## THBD (thrombomodulin precursor) in Sus scrofa [NP_001124204.1]

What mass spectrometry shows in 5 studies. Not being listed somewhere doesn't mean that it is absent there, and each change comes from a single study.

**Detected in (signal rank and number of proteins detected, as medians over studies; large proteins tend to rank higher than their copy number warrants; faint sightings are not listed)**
- lung; rank 920 of 4600 (1 study)
- lung; rank 1000 of 4200 (2 studies, 970 to 1000)
- lung lower lobe; rank 1400 of 3200 (1 study)
- lung upper lobe; rank 1300 of 2900 (1 study)
- longissimus dorsi muscle; rank 3400 of 5100 (1 study)